Phosphosite changes in Marchantia polymorpha Tak-1 after 10 minutes of blue light

Marchantia polymorpha Tak-1 plants were compared after 10 minutes of blue light and at time zero, with no inhibitor present. Blue light is sensed directly by photoreceptors such as phototropin, and it also drives photosynthesis. Phosphopeptides were enriched from the plants and quantified without labels.

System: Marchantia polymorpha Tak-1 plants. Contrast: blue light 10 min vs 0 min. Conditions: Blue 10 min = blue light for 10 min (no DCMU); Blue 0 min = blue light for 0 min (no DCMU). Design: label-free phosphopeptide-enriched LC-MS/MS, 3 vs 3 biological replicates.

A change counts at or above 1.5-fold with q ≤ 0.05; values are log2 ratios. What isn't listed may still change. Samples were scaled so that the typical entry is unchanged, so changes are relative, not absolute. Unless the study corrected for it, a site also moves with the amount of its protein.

Of 726 phosphorylation sites tested, 15 were higher and 9 lower in “Blue 10 min” than in “Blue 0 min”.

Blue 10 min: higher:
gene_or_accession	site	protein_name	log2_ratio	same_direction_in
Mapoly0133s0008.1[KOG0610]Putativeserine	S525	Mapoly0133s0008.1	+5.8	3/3
Mapoly0133s0008.1[KOG0610]Putativeserine	S526	Mapoly0133s0008.1	+5.4	3/3
Mapoly0100s0039.1[GO:0019901]proteinkina	S251	Mapoly0100s0039.1	+4.4	3/3
Mapoly0133s0008.1[KOG0610]Putativeserine	S34	Mapoly0133s0008.1	+4.1	3/3
Mapoly0165s0010.1[GO:0005524]ATPbinding	S967	Mapoly0165s0010.1	+3.7	3/3
Mapoly0080s0002.1[3.6.3.6]Proton-exporti	T887	Mapoly0080s0002.1 [3.6.3.6] Proton-exporting ATPase.	+3.2	3/3
Mapoly0029s0022.1[PTHR23002]ZINCFINGERCC	S189	Mapoly0029s0022.1	+2.7	3/3
Mapoly0089s0009.1[GO:0005524]ATPbinding	S532	Mapoly0089s0009.1	+2.4	3/3
Mapoly0025s0092.1[PF10358]N-terminalC2in	S387	Mapoly0025s0092.1	+2.4	3/3
Mapoly0002s0337.1[GO:0016020]membrane	T856	Mapoly0002s0337.1	+2.4	3/3
Mapoly0002s0337.1[GO:0016020]membrane	T860	Mapoly0002s0337.1	+2.4	3/3
Mapoly0136s0015.1[PF00651]BTB/POZdomain	S208	Mapoly0136s0015.1	+2.4	2/2
Mapoly0031s0102.1[KOG0144]RNA-bindingpro	S740	Mapoly0031s0102.1	+2.2	3/3
Mapoly0032s0130.1[3.1.4.11]Phosphoinosit	S308	Mapoly0032s0130.1 [3.1.4.11] Phosphoinositide phospholipase C.	+2.1	3/3
Mapoly0136s0015.1[PF00651]BTB/POZdomain	S206	Mapoly0136s0015.1	+2.0	3/3

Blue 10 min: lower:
gene_or_accession	site	description	log2_ratio	same_direction_in
Mapoly0039s0070.1[PF06825]Heatshockfacto	S203	Mapoly0039s0070.1	-2.7	3/3
Mapoly0039s0070.1[PF06825]Heatshockfacto	S22	Mapoly0039s0070.1	-2.6	2/2
Mapoly0104s0008.1	S472		-2.6	3/3
Mapoly0039s0070.1[PF06825]Heatshockfacto	S187	Mapoly0039s0070.1	-2.3	3/3
Mapoly0051s0008.1[GO:0003723]RNAbinding	S243	Mapoly0051s0008.1	-1.8	3/3
Mapoly0003s0056.1[PF02358]Trehalose-phos	S861	Mapoly0003s0056.1	-1.6	3/3
Mapoly0105s0017.1[PTHR10233:SF9]TRANSLAT	S138	Mapoly0105s0017.1	-1.6	3/3
Mapoly0039s0070.1[PF06825]Heatshockfacto	S139	Mapoly0039s0070.1	-1.5	3/3
Mapoly0025s0092.1[PF10358]N-terminalC2in	S836	Mapoly0025s0092.1	-1.4	3/3

The largest increases fall on several sites of one putative serine/threonine kinase (Mapoly0133s0008) and on a protein-kinase-domain protein (Mapoly0100s0039). A plasma membrane-type proton-exporting ATPase threonine also rises. Several sites on Mapoly0039s0070, a protein carrying a heat-shock-factor-related domain, decrease together.